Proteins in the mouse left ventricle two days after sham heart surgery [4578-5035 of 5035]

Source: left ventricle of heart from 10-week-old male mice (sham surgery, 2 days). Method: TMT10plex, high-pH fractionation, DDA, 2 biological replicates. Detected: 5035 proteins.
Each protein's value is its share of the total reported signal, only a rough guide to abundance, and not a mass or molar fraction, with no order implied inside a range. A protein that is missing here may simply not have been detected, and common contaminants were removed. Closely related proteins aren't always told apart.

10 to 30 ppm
Akr1b8 (Aldose reductase-related protein 2); Alg2 (Alpha-1,3/1,6-mannosyltransferase ALG2); B4gat1 (Beta-1,4-glucuronyltransferase 1); Bag1 (BAG family molecular chaperone regulator 1); C1ra (Complement C1r-A subcomponent); Ccdc186 (Coiled-coil domain-containing protein 186); Chmp5 (Charged multivesicular body protein 5); Cnot7 (CCR4-NOT transcription complex subunit 7); Cyb5d2 (Neuferricin); Cybb (NADPH oxidase 2); Eif1 (Eukaryotic translation initiation factor 1); ENSMUSP00000015449.5 (SAM and SH3 domain containing 1); ENSMUSP00000025161.7 (TAP binding protein); ENSMUSP00000076472.3 (dehydrogenase/reductase (SDR famil); ENSMUSP00000092289.4 (FRY like transcription coactivator); ENSMUSP00000104136.2 (solute carrier family 1 (neutral amino acid tra); ENSMUSP00000145145.1 (ADP-ribosylhydrolase like 1); Exosc10 (Exosome complex component 10); Fam210b (Protein FAM210B, mitochondrial); Fgf1 (Fibroblast growth factor 1); Fhip2a (FHF complex subunit HOOK interacting protein 2A); Gga3 (ADP-ribosylation factor-binding protein GGA3); Glb1 (Beta-galactosidase); Gnl3 (Guanine nucleotide-binding protein-like 3).
Grk5 (G protein-coupled receptor kinase 5); Gtf2f1 (General transcription factor IIF subunit 1); Hspb3 (Heat shock protein beta-3); Ift25 (Intraflagellar transport protein 25 homolog); Igf2bp2 (Insulin-like growth factor 2 mRNA-binding protein 2); Impact (Protein IMPACT); Mib2 (E3 ubiquitin-protein ligase MIB2); Mtmr2 (Phosphatidylinositol-3,5-bisphosphate 3-phosphatase MTMR2); Myo1d (Unconventional myosin-Id); Ntmt1 (N-terminal Xaa-Pro-Lys N-methyltransferase 1); Plpp7 (Inactive phospholipid phosphatase 7); Ppp2cb (Serine/threonine-protein phosphatase 2A catalytic subunit beta isoform); Pqbp1 (Polyglutamine-binding protein 1); Psmd10 (26S proteasome non-ATPase regulatory subunit 10); Rbm15 (RNA-binding protein 15); Rbm17 (Splicing factor 45); Rcn3 (Reticulocalbin-3); Recql (ATP-dependent DNA helicase Q1); Rnf25 (E3 ubiquitin-protein ligase RNF25); Slc9a6 (Sodium/hydrogen exchanger 6); Tm9sf1 (Transmembrane 9 superfamily member 1); Tmem41a (Transmembrane protein 41A); Tomm6 (Mitochondrial import receptor subunit TOM6 homolog); Tssc4 (U5 small nuclear ribonucleoprotein TSSC4).
Ube2f (NEDD8-conjugating enzyme UBE2F); Uprt (Uracil phosphoribosyltransferase homolog); Ylpm1 (YLP motif-containing protein 1); Zmym2 (Zinc finger MYM-type protein 2).

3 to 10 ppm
Aasdhppt (L-aminoadipate-semialdehyde dehydrogenase-phosphopantetheinyl transferase); Abca6 (ATP-binding cassette sub-family A member 6); Acvrl1 (Activin receptor type-1-like); Adat2 (tRNA-specific adenosine deaminase 2); Agtpbp1 (Cytosolic carboxypeptidase 1); Aldh1l1 (Cytosolic 10-formyltetrahydrofolate dehydrogenase); Aldh3b1 (Aldehyde dehydrogenase family 3 member B1); Ankrd13a (Ankyrin repeat domain-containing protein 13A); Ankrd28 (Serine/threonine-protein phosphatase 6 regulatory ankyrin repeat subunit A); Ankrd46 (Ankyrin repeat domain-containing protein 46); Ap1s1 (AP-1 complex subunit sigma-1A); Apaf1 (Apoptotic protease-activating factor 1); Araf (Serine/threonine-protein kinase A-Raf); Arglu1 (Arginine and glutamate-rich protein 1); Armh3 (Armadillo-like helical domain-containing protein 3); Asb10 (Ankyrin repeat and SOCS box protein 10); Asb13 (Ankyrin repeat and SOCS box protein 13); Asns (Asparagine synthetase [glutamine-hydrolyzing]); Atg2a (Autophagy-related protein 2 homolog A); Atp2c1 (Calcium-transporting ATPase type 2C member 1); Atp6v1f (V-type proton ATPase subunit F); Atxn3 (Ataxin-3); B4galt1 (Beta-1,4-galactosyltransferase 1); Bloc1s3 (Biogenesis of lysosome-related organelles complex 1 subunit 3); Bmp2k (BMP-2-inducible protein kinase); Cavin3 (Caveolae-associated protein 3).
Cbl (E3 ubiquitin-protein ligase CBL); Ccnd1 (G1/S-specific cyclin-D1); Ccnt1 (Cyclin-T1); Ccnyl1 (Cyclin-Y-like protein 1); Cd177 (CD177 antigen); Cd2bp2 (CD2 antigen cytoplasmic tail-binding protein 2); Cd5l (CD5 antigen-like); Cdk11b (Cyclin-dependent kinase 11B); Cdk17 (Cyclin-dependent kinase 17); Cdk9 (Cyclin-dependent kinase 9); Cfap298 (Cilia- and flagella-associated protein 298); Cfap36 (Cilia- and flagella-associated protein 36); Cmc1 (COX assembly mitochondrial protein homolog); Cmc2 (COX assembly mitochondrial protein 2 homolog); Cnst (Consortin); Commd9 (COMM domain-containing protein 9); Cox10 (Protoheme IX farnesyltransferase, mitochondrial); Csrp2 (Cysteine and glycine-rich protein 2); Ctdp1 (RNA polymerase II subunit A C-terminal domain phosphatase); Cttnbp2nl (CTTNBP2 N-terminal-like protein); Cuedc1 (CUE domain-containing protein 1); Cyb5r4 (Cytochrome b5 reductase 4); Dapk2 (Death-associated protein kinase 2); Dbh (Dopamine beta-hydroxylase); Dbn1 (Drebrin); Ddt (D-dopachrome decarboxylase).
Ddx39a (ATP-dependent RNA helicase DDX39A); Def8 (Differentially expressed in FDCP 8); Dennd1a (DENN domain-containing protein 1A); Dennd1b (DENN domain-containing protein 1B); Dennd5a (DENN domain-containing protein 5A); Dhps (Deoxyhypusine synthase); Dmxl2 (DmX-like protein 2); Dnajc4 (DnaJ homolog subfamily C member 4); Dnm1l (Dynamin-1-like protein); Dock4 (Dedicator of cytokinesis protein 4); Dpagt1 (UDP-N-acetylglucosamine--dolichyl-phosphate N-acetylglucosaminephosphotransferase); Dph7 (Diphthine methyltransferase); Dpy19l4 (Probable C-mannosyltransferase DPY19L4); Ebna1bp2 (Probable rRNA-processing protein EBP2); Ecd (Protein ecdysoneless homolog); Eif1ad (Probable RNA-binding protein EIF1AD); ENSMUSP00000001036.10 (tyrosine kinase 2); ENSMUSP00000001801.4 (T cell, immune regulator 1, ATPase, H+ transpo); ENSMUSP00000005015.8 (papillary renal cell carcinoma (translocation-ass); ENSMUSP00000006209.4 (steroid receptor RNA activator 1); ENSMUSP00000006462.7 (angio-associated migratory protein); ENSMUSP00000006679.7 (proteinase 3); ENSMUSP00000018905.5 (mannose-P-dolichol utilization defect 1); ENSMUSP00000021406.5 (RIKEN cDNA 2700097O09 gene); ENSMUSP00000023965.5 (complement factor H-related 1); ENSMUSP00000025723.8 (synovial apoptosis inhibitor 1, synoviolin).
ENSMUSP00000031653.5 (FMS-like tyrosine kinase 1); ENSMUSP00000032969.7 (polymerase (DNA-directed), delta 3, accessor); ENSMUSP00000033044.9 (cDNA sequence BC017158); ENSMUSP00000035201.5 (RNA binding motif protein 6); ENSMUSP00000045099.7 (sperm antigen with calponin homology and coil); ENSMUSP00000058109.5 (tripartite motif-containing 56); ENSMUSP00000064661.4 (PRELI domain containing 2); ENSMUSP00000065568.6 (nuclear respiratory factor 1); ENSMUSP00000068135.5 (L1 cell adhesion molecule); ENSMUSP00000079107.6 (protein phosphatase 1B, magnesium dependent, b); ENSMUSP00000079239.6 (metastasis suppressor 1); ENSMUSP00000085625.3 (RAB23, member RAS oncogene family); ENSMUSP00000090398.4 (AT rich interactive domain 1B (SWI-like)); ENSMUSP00000100291.1 (immunoglobulin heavy variable 1-26); ENSMUSP00000102521.2 (phosphodiesterase 4B, cAMP specific); ENSMUSP00000112661.1 (LEM domain containing 3); ENSMUSP00000124069.1 (filamin A interacting protein 1-like); ENSMUSP00000125317.1 (nuclear receptor co-repressor 1); ENSMUSP00000128752.2 (PDZ and LIM domain 5); ENSMUSP00000131624.1 (carnosine synthase 1); ENSMUSP00000132193.1 (predicted gene 561); ENSMUSP00000141268.1 (melanoma inhibitory activity 3); ENSMUSP00000144489.1 (general transcription factor IIIC, polypeptide); Entpd4 (Ectonucleoside triphosphate diphosphohydrolase 4); Epdr1 (Mammalian ependymin-related protein 1); Epm2a (Laforin).
Epn3 (Epsin-3); Ewsr1 (RNA-binding protein EWS); Fam50a (Protein FAM50A); Fbxo7 (F-box only protein 7); Fez2 (Fasciculation and elongation protein zeta-2); Fhip1b (FHF complex subunit HOOK-interacting protein 1B); Fip1l1 (Pre-mRNA 3'-end-processing factor FIP1); Foxo3 (Forkhead box protein O3); Frg1 (Protein FRG1); Galnt1 (Polypeptide N-acetylgalactosaminyltransferase 1); Gask1b (Golgi-associated kinase 1B); Gbp3 (Guanylate-binding protein 3); Gigyf1 (GRB10-interacting GYF protein 1); Gk (Glycerol kinase); Golga7 (Golgin subfamily A member 7); Golt1b (Vesicle transport protein GOT1B); Gpat4 (Glycerol-3-phosphate acyltransferase 4); Gtf2e1 (General transcription factor IIE subunit 1); Gtpbp8 (GTP-binding protein 8); Hacl1 (2-hydroxyacyl-CoA lyase 1); Hddc2 (5'-deoxynucleotidase HDDC2); Hdgfl2 (Hepatoma-derived growth factor-related protein 2); Hipk3 (Homeodomain-interacting protein kinase 3); Hist1h2af (Histone H2A type 1-F); Hps6 (BLOC-2 complex member HPS6); Ifi204 (Interferon-activable protein 204).
Ifnar2 (Interferon alpha/beta receptor 2); Il6st (Interleukin-6 receptor subunit beta); Inpp5d (Phosphatidylinositol 3,4,5-trisphosphate 5-phosphatase 1); Inpp5j (Phosphatidylinositol 4,5-bisphosphate 5-phosphatase A); Inpp5k (Inositol polyphosphate 5-phosphatase K); Ints1 (Integrator complex subunit 1); Iqsec1 (IQ motif and SEC7 domain-containing protein 1); Irf2bpl (Probable E3 ubiquitin-protein ligase IRF2BPL); Katnb1 (Katanin p80 WD40 repeat-containing subunit B1); Kcnj3 (G protein-activated inward rectifier potassium channel 1); Kdm1a (Lysine-specific histone demethylase 1A); Kifap3 (Kinesin-associated protein 3); Klhdc7a (Kelch domain-containing protein 7A); Knl1 (Outer kinetochore KNL1 complex subunit KNL1); Lima1 (LIM domain and actin-binding protein 1); Lmf2 (Lipase maturation factor 2); Loxl3 (Lysyl oxidase homolog 3); Lrguk (Leucine-rich repeat and guanylate kinase domain-containing protein); Lsp1 (Lymphocyte-specific protein 1); Ltv1 (Protein LTV1 homolog); Lyar (Cell growth-regulating nucleolar protein); Lyz2 (Lysozyme C-2); Maco1 (Macoilin); Map2k7 (Dual specificity mitogen-activated protein kinase kinase 7); Map3k11 (Mitogen-activated protein kinase kinase kinase 11); Mapk9 (Mitogen-activated protein kinase 9).
Mcm2 (DNA replication licensing factor MCM2); Mcm6 (DNA replication licensing factor MCM6); Mcrip2 (MAPK regulated corepressor interacting protein 2); Med24 (Mediator of RNA polymerase II transcription subunit 24); Med25 (Mediator of RNA polymerase II transcription subunit 25); Mettl14 (N(6)-adenosine-methyltransferase non-catalytic subunit METTL14); Mettl16 (RNA N(6)-adenosine-methyltransferase METTL16); Mfsd1 (Lysosomal dipeptide transporter MFSD1); Mgat4b (Alpha-1,3-mannosyl-glycoprotein 4-beta-N-acetylglucosaminyltransferase B); Mgrn1 (E3 ubiquitin-protein ligase MGRN1); Mical2 ([F-actin]-monooxygenase MICAL2); Mkln1 (Muskelin); Mlf2 (Myeloid leukemia factor 2); Mlst8 (Target of rapamycin complex subunit LST8); Mrm1 (rRNA methyltransferase 1, mitochondrial); Mrm3 (rRNA methyltransferase 3, mitochondrial); Msh2 (DNA mismatch repair protein Msh2); Myl12b (Myosin regulatory light chain 12B); Myl9 (Myosin regulatory light polypeptide 9); Naa16 (N-alpha-acetyltransferase 16, NatA auxiliary subunit); Nat10 (RNA cytidine acetyltransferase); Ncbp1 (Nuclear cap-binding protein subunit 1); Ncf2 (Neutrophil cytosol factor 2); Ndc1 (Nucleoporin NDC1); Nectin2 (Nectin-2); Nemp1 (Nuclear envelope integral membrane protein 1).
Nf1 (Neurofibromin); Nherf1 (Na(+)/H(+) exchange regulatory cofactor NHE-RF1); Nipal3 (NIPA-like protein 3); Nipsnap3b (Protein NipSnap homolog 3B); Nle1 (Notchless protein homolog 1); Nmi (N-myc-interactor); Nmrk2 (Nicotinamide riboside kinase 2); Nolc1 (Nucleolar and coiled-body phosphoprotein 1); Nup160 (Nuclear pore complex protein Nup160); Nup88 (Nuclear pore complex protein Nup88); Otub2 (Ubiquitin thioesterase OTUB2); Papola (Poly(A) polymerase alpha); Pbld2 (Phenazine biosynthesis-like domain-containing protein 2); Pcyox1l (Prenylcysteine oxidase 1-like); Pde5a (cGMP-specific 3',5'-cyclic phosphodiesterase); Pdlim3 (PDZ and LIM domain protein 3); Pdxp (Chronophin); Pdzrn3 (E3 ubiquitin-protein ligase PDZRN3); Peak1 (Inactive tyrosine-protein kinase PEAK1); Pex19 (Peroxisomal biogenesis factor 19); Phkg2 (Phosphorylase b kinase gamma catalytic chain, liver/testis isoform); Pin1 (Peptidyl-prolyl cis-trans isomerase NIMA-interacting 1); Pkd2 (Polycystin-2); Plekha6 (Pleckstrin homology domain-containing family A member 6); Plxnc1 (Plexin-C1); Pnkd (Probable thioesterase PNKD).
Ppig (Peptidyl-prolyl cis-trans isomerase G); Ppm1b (Protein phosphatase 1B); Ppp1r8 (Nuclear inhibitor of protein phosphatase 1); Ppp3cc (Serine/threonine-protein phosphatase 2B catalytic subunit gamma isoform); Prcp (Lysosomal Pro-X carboxypeptidase); Prkdc (DNA-dependent protein kinase catalytic subunit); Psen1 (Presenilin-1); Ptbp3 (Polypyrimidine tract-binding protein 3); Ptpn3 (Tyrosine-protein phosphatase non-receptor type 3); Ptpn4 (Tyrosine-protein phosphatase non-receptor type 4); Ptprb (Receptor-type tyrosine-protein phosphatase beta); Q8R092 (Protein C1orf43 homolog); Qtrt1 (Queuine tRNA-ribosyltransferase catalytic subunit 1); R3hcc1 (R3H and coiled-coil domain-containing protein 1); Rab33b (Ras-related protein Rab-33B); Rabep2 (Rab GTPase-binding effector protein 2); Rabl3 (Rab-like protein 3); Raver1 (Ribonucleoprotein PTB-binding 1); Rbbp6 (E3 ubiquitin-protein ligase RBBP6); Rbfa (Putative ribosome-binding factor A, mitochondrial); Rbm25 (RNA-binding protein 25); Rbm5 (RNA-binding protein 5); Rbp7 (Retinoid-binding protein 7); Rc3h1 (Roquin-1); Rcsd1 (CapZ-interacting protein); Ripor2 (Rho family-interacting cell polarization regulator 2).
Rnf170 (E3 ubiquitin-protein ligase RNF170); Rpa3 (Replication protein A 14 kDa subunit); Rprd2 (Regulation of nuclear pre-mRNA domain-containing protein 2); Saa1 (Serum amyloid A-1 protein); Sarnp (SAP domain-containing ribonucleoprotein); Scamp2 (Secretory carrier-associated membrane protein 2); Scpep1 (Retinoid-inducible serine carboxypeptidase); Sec61a2 (Protein transport protein Sec61 subunit alpha isoform 2); Setd6 (N-lysine methyltransferase SETD6); Sh2b1 (SH2B adapter protein 1); Sigmar1 (Sigma non-opioid intracellular receptor 1); Slc25a28 (Mitoferrin-2); Slc25a51 (Mitochondrial nicotinamide adenine dinucleotide transporter SLC25A51); Slc2a3 (Solute carrier family 2, facilitated glucose transporter member 3); Slc39a14 (Metal cation symporter ZIP14); Slc9a7 (Sodium/hydrogen exchanger 7); Smc2 (Structural maintenance of chromosomes protein 2); Smg6 (Telomerase-binding protein EST1A); Smg8 (Nonsense-mediated mRNA decay factor SMG8); Snap29 (Synaptosomal-associated protein 29); Snx21 (Sorting nexin-21); Son (Protein SON); Sparcl1 (SPARC-like protein 1); St3gal5 (Lactosylceramide alpha-2,3-sialyltransferase); Stap2 (Signal-transducing adaptor protein 2); Sting1 (Stimulator of interferon genes protein).
Stk11ip (Serine/threonine-protein kinase 11-interacting protein); Ston1 (Stonin-1); Stxbp5 (Syntaxin-binding protein 5); Sub1 (Activated RNA polymerase II transcriptional coactivator p15); Suco (SUN domain-containing ossification factor); Supt6h (Transcription elongation factor SPT6); Surf6 (Surfeit locus protein 6); Sv2a (Synaptic vesicle glycoprotein 2A); Syncrip (Heterogeneous nuclear ribonucleoprotein Q); Synj2 (Synaptojanin-2); Tbc1d1 (TBC1 domain family member 1); Tbc1d25 (TBC1 domain family member 25); Tcea1 (Transcription elongation factor A protein 1); Tdrd7 (Tudor domain-containing protein 7); Tek (Angiopoietin-1 receptor); Telo2 (Telomere length regulation protein TEL2 homolog); Tep1 (Telomerase protein component 1); Tia1 (Cytotoxic granule associated RNA binding protein TIA1); Tmem135 (Transmembrane protein 135); Tmem50b (Transmembrane protein 50B); Tmem94 (Transmembrane protein 94); Tprg1l (Tumor protein p63-regulated gene 1-like protein); Tsen34 (tRNA-splicing endonuclease subunit Sen34); Tspan7 (Tetraspanin-7); Ttc28 (Tetratricopeptide repeat protein 28); Ttl (Tubulin--tyrosine ligase).
Tubb1 (Tubulin beta-1 chain); Tubb4a (Tubulin beta-4A chain); Tubgcp3 (Gamma-tubulin complex component 3); Tut4 (Terminal uridylyltransferase 4); Txlng (Gamma-taxilin); U2surp (U2 snRNP-associated SURP motif-containing protein); Ufsp1 (Ufm1-specific protease 1); Unc13c (Protein unc-13 homolog C); Ushbp1 (Harmonin-binding protein USHBP1); Vezt (Vezatin); Vps8 (Vacuolar protein sorting-associated protein 8 homolog); Wdr18 (WD repeat-containing protein 18); Wdr59 (GATOR2 complex protein WDR59); Wrnip1 (ATPase WRNIP1); Xpot (Exportin-T); Yipf5 (Protein YIPF5); Ythdc2 (3'-5' RNA helicase YTHDC2); Yy1 (Transcriptional repressor protein YY1); Zc3h14 (Zinc finger CCCH domain-containing protein 14); Zc3h18 (Zinc finger CCCH domain-containing protein 18); Zfyve19 (Abscission/NoCut checkpoint regulator); Zfyve26 (Zinc finger FYVE domain-containing protein 26); Zng1 (Zinc-regulated GTPase metalloprotein activator 1).

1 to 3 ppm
Adcy4 (Adenylate cyclase type 4); Als2 (Alsin); Arhgef15 (Rho guanine nucleotide exchange factor 15); Arln (Sarcoplasmic/endoplasmic reticulum calcium ATPase regulator ARLN); Arnt (Aryl hydrocarbon receptor nuclear translocator); Atf7ip (Activating transcription factor 7-interacting protein 1); Atp8a2 (Phospholipid-transporting ATPase IB); Ccdc88a (Girdin); Cep85 (Centrosomal protein of 85 kDa); Daglb (Diacylglycerol lipase-beta); Dpf3 (Zinc finger protein DPF3); ENSMUSP00000017945.8 (MAX-like protein X); ENSMUSP00000022550.7 (exostoses (multiple)-like 3).
ENSMUSP00000025294.7 (tetratricopeptide repeat domain 39C); ENSMUSP00000027502.8 (autophagy related 4B, cysteine peptidase); ENSMUSP00000031227.4 (zinc finger protein 326); ENSMUSP00000036277.5 (integrator complex subunit 7); ENSMUSP00000041308.8 (zinc finger CCCH type containing 7 A); ENSMUSP00000041806.4 (neuralized E3 ubiquitin protein ligase 2); ENSMUSP00000064892.8 (proline-rich coiled-coil 2B); ENSMUSP00000066808.5 (strawberry notch homolog 1 (Drosophila)); ENSMUSP00000084843.6 (mitochondrial ribosome associated GTPase 2); ENSMUSP00000085650.3 (PHD finger protein 3); ENSMUSP00000098200.3 (family with sequence similarity 84, member B); ENSMUSP00000101734.2 (adhesion G protein-coupled receptor L2); ENSMUSP00000104072.2 (immunity-related GTPase family, cinema 1).
ENSMUSP00000110115.1 (Casitas B-lineage lymphoma b); ENSMUSP00000136606.1 (immunoglobulin heavy variable 2-9-1); ENSMUSP00000139362.1 (muscular LMNA-interacting protein); Ercc2 (General transcription and DNA repair factor IIH helicase subunit XPD); Fam13a (Protein FAM13A); Fastkd5 (FAST kinase domain-containing protein 5, mitochondrial); Fbxo38 (F-box only protein 38); Fig4 (Polyphosphoinositide phosphatase); Gabpa (GA-binding protein alpha chain); Gpatch1 (G patch domain-containing protein 1); Helz (Probable helicase with zinc finger domain); Ifi205a (Interferon-activable protein 205-A); Khsrp (Far upstream element-binding protein 2).
Ldlrap1 (Low density lipoprotein receptor adapter protein 1); Lrrfip1 (Leucine-rich repeat flightless-interacting protein 1); Mink1 (Misshapen-like kinase 1); Mtmr3 (Phosphatidylinositol-3,5-bisphosphate 3-phosphatase MTMR3); Myl7 (Myosin regulatory light chain 2, atrial isoform); Ndnf (Protein NDNF); Nudt16l1 (Tudor-interacting repair regulator protein); Parp10 (Protein mono-ADP-ribosyltransferase PARP10); Phldb2 (Pleckstrin homology-like domain family B member 2); Pin4 (Peptidyl-prolyl cis-trans isomerase NIMA-interacting 4); Plce1 (1-phosphatidylinositol 4,5-bisphosphate phosphodiesterase epsilon-1); Poll (DNA polymerase lambda); Polrmt (DNA-directed RNA polymerase, mitochondrial).
Rnf10 (E3 ubiquitin-protein ligase RNF10); Sec14l1 (SEC14-like protein 1); Sema7a (Semaphorin-7A); Setd1a (Histone-lysine N-methyltransferase SETD1A); Sh3bp4 (SH3 domain-binding protein 4); Sh3kbp1 (SH3 domain-containing kinase-binding protein 1); Slc6a8 (Sodium- and chloride-dependent creatine transporter 1); Smarcd3 (SWI/SNF-related matrix-associated actin-dependent regulator of chromatin subfamily D member 3); Snrpn (Small nuclear ribonucleoprotein-associated protein N); Snx13 (Sorting nexin-13); Spats2 (Spermatogenesis-associated serine-rich protein 2); Srek1 (Splicing regulatory glutamine/lysine-rich protein 1); Szt2 (KICSTOR complex protein SZT2).
Tab3 (TGF-beta-activated kinase 1 and MAP3K7-binding protein 3); Tbl1xr1 (F-box-like/WD repeat-containing protein TBL1XR1); Tle4 (Transducin-like enhancer protein 4); Tmub1 (Transmembrane and ubiquitin-like domain-containing protein 1); Tsc22d2 (TSC22 domain family protein 2); Vangl1 (Vang-like protein 1); Vat1l (Synaptic vesicle membrane protein VAT-1 homolog-like); Wwc2 (Protein WWC2); Zc3h11a (Zinc finger CCCH domain-containing protein 11A).

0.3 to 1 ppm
Ahctf1 (Protein ELYS); Arhgap24 (Rho GTPase-activating protein 24); Cnot8 (CCR4-NOT transcription complex subunit 8); Col12a1 (Collagen alpha-1(XII) chain); ENSMUSP00000026658.6 (trinucleotide repeat containing 6C); ENSMUSP00000050992.6 (ribonuclease P/MRP 38 subunit); ENSMUSP00000071569.4 (midasin AAA ATPase 1); Fbxo3 (F-box only protein 3).
Inpp5b (Type II inositol 1,4,5-trisphosphate 5-phosphatase); Isy1 (Pre-mRNA-splicing factor ISY1 homolog); Ncor2 (Nuclear receptor corepressor 2); Nsrp1 (Nuclear speckle splicing regulatory protein 1); Osbpl10 (Oxysterol-binding protein-related protein 10); Pdpk1 (3-phosphoinositide-dependent protein kinase 1); Ric8a (Chaperone Ric-8A); Sphk2 (Sphingosine kinase 2).
Xrcc1 (DNA repair protein XRCC1); Zc3h12a (Endoribonuclease ZC3H12A).

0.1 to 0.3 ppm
ENSMUSP00000096386.3 (zinc finger CCCH-type containing 4); Epc1 (Enhancer of polycomb homolog 1); Mrgprf (Mas-related G-protein coupled receptor member F); Wdr33 (pre-mRNA 3' end processing protein WDR33).

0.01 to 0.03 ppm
Tnpo2 (Transportin-2).